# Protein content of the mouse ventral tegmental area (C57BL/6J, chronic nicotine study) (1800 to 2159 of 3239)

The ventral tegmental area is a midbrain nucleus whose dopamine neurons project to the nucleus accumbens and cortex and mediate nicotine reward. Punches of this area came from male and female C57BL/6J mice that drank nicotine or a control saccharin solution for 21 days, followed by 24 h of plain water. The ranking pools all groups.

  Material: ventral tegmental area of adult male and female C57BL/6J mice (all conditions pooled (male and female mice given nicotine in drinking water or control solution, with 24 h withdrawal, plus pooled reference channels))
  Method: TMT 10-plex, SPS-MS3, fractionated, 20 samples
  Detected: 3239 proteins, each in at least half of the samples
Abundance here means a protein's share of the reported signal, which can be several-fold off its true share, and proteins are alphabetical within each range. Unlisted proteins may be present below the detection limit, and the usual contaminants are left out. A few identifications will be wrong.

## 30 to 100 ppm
  Aamdc
  Aarsd1
  Abcb7
  Abhd10
  Acad8
  Acsl1
  Acsl3
  Adcy5
  Adcy9
  Adissp
  Agap1
  Agap3
  Agrn
  Aifm3
  Aimp2
  Akap5
  Ankmy2
  Anks1b
  Ap3s1
  Ap3s2
  Apba1
  Aplp1
  Apob
  Apod
  Arfip2
  Arglu1
  Arhgap26
  Arhgap5
  Arhgef7
  Arid3b
  Arih1
  Arl8b
  Arsb
  Asap1
  Atat1
  Atl2
  Atl3
  Atox1
  Atp5f1e
  Atxn2
  Bcam
  Bri3bp
  Brsk2
  Btf3l4
  Bzw1
  Camk1d
  Camkk1
  Camsap1
  Camsap3
  Cav1
  Cbr3
  Ccar2
  Ccdc136
  Cdc42bpb
  Cdh2
  Cetn2/Cetn1
  Cfap36
  Chga
  Chid1
  Chmp1b2/Chmp1b1
  Cisd3
  Clint1
  Clvs2
  Cmtm5
  Cntfr
  Copb2
  Copg2
  Cops8
  Copz1
  Coro7
  Cpm
  Cpne4
  Cpsf7
  Cpt1a
  Cpt2
  Csnk2a2
  Cspg5
  Cul4b
  Cyp46a1
  Dbt
  Dcun1d1
  Ddost
  Dgke
  Dglucy
  Dlg3
  Dmac2l
  Dnajb11
  Dnajc3
  Dnajc8
  Dock3
  Drg2
  Dtd1
  Dtna
  Dusp15
  Efnb3
  Ehd4
  Eif3d
  Eif3f
  Eif3h
  Eif4a3
  Eif4g2
  Elavl1
  Elmo2
  Elp1
  Emc8
  Ephx1
  Epm2aip1
  Eps15
  Exoc1
  Exoc2
  Exoc4
  Fabp7
  Fahd1
  Faim2
  Fam169a
  Fgf1
  Fhad1
  Folh1/Naalad2
  Fubp1
  Fxr2
  Gaa
  Gabbr2
  Gabrg2
  Gak
  Gapvd1
  Gclc
  Gfpt1
  Ghitm
  Gipc1
  Gmds
  Gmpr
  Gna12
  Gnai3
  Gng11/Gngt1
  Gng5
  Gnpda2
  Gpsm1
  Grcc10
  Grm3
  Gsk3a
  Gtf2i
  H1-5
  H2bu2/H2bc26/H2bc21
  Hccs
  Hcn1
  Hdac11
  Hmga1
  Hmgcl
  Homer1
  Hsd17b11
  Htt
  Ilf2
  Ipo4
  Ipo9
  Katnb1
  Kazn
  Kbtbd11
  Kcnma1
  Kctd12
  Kif3b
  Kpna3
  Lrpap1
  Luc7l2
  Lxn
  Macroh2a1
  Map1s
  Map2k2
  Map2k7
  Mapk9
  Marcksl1
  Mark2
  Mast1
  Mgll
  Mical3
  Micu3
  Mlc1
  Mlec
  Mpst
  Mrps22
  Mrps26
  Mrps27
  Msra
  Mtdh
  Mtfr1l
  Mtmr2
  Mtnd4
  Mtss2
  Myh11
  Nceh1
  Ncs1
  Ndel1
  Ndufaf4
  Ndufb1
  Ndufb6
  Nedd4
  Nedd8
  Neo1
  Nfs1
  Nherf2
  Nipsnap3b
  Nol3
  Nploc4
  Nqo1
  Nras
  Nrbp2
  Nt5c3a
  Nudt11/Nudt10
  Pacs2
  Pbdc1
  Pck2
  Pdcd10
  Pdcd6
  Pde1a
  Pde4d
  Pdxdc1
  Pfas
  Pgm3
  Pgrmc2
  Pgs1
  Picalm
  Pin1
  Pkia
  Plch2
  Plcxd3
  Plin3
  Pnpt1
  Ppfia2
  Ppp1r1b
  Ppp1r2
  Ppp2r5b
  Ppp6c
  Preb
  Prmt5
  Prpsap1
  Prpsap2
  Psma2
  Psmd7
  Ptbp2
  Ptgds
  Ptgr2
  Ptpn23
  Ptprn
  Qki
  Rab23
  Rab39b
  Rab8b
  Rab9a
  Rad23a
  Ralb
  Rasgrf1
  Rasgrf2
  Rasgrp2
  Rbm39
  Rbp1
  Reep1
  Relch
  Rftn2
  Rgs7
  Rims1
  Rpl14
  Rpl26
  Rpl29
  Rpl36a
  Rps21
  Rps27/Rps27l
  Rps28
  Rps5
  Rsu1
  Rwdd2a
  Sacs
  Sar1b
  Scamp3
  Scfd1
  Scn9a/Scn4a
  Scrg1
  Scyl2
  Sec13
  Sec14l2
  Serpine2
  Sf3b1
  Sf3b3
  Sh3bgrl3
  Sh3kbp1
  Sirt5
  Slc25a10
  Slc25a13
  Slc25a20
  Slc27a1
  Slc2a13
  Slc39a10
  Slc44a2
  Slc4a3
  Smap2
  Smc1a
  Snrnp200
  Snrnp70
  Snrpd2
  Snrpe
  Sos1
  Spag9
  Sparc
  Srm
  Srr
  Srsf7
  Sst
  Stat5b/Stat5a
  Stim1
  Stxbp5l
  Stxbp6
  Sumo3
  Synj2bp
  Synpr
  Synrg
  Tacc1
  Tanc2
  Tbcc
  Tcea1
  Tecpr1
  Them6
  Thnsl1
  Thtpa
  Tigar
  Tmed10
  Tmed9
  Tmem11
  Tmem30a
  Tnik
  Tnpo2
  Tom1
  Tomm22
  Top2b
  Tra2b
  Trio
  Trnt1
  Tsc22d3
  Tsg101
  Tsnax
  Ttn
  U2af1/U2af1l4
  U2af2
  Uap1l1
  Ube3c
  Uchl5
  Usp15
  Vps11
  Vps16
  Vps18
  Vps26a
  Vps45
  Vps51
  Vps53
  Wasf1
  Wasf3
  Wasl
  Wdfy3
  Wdr13
  Wdr54
  Wipi2
  Xpnpep1
  Yars2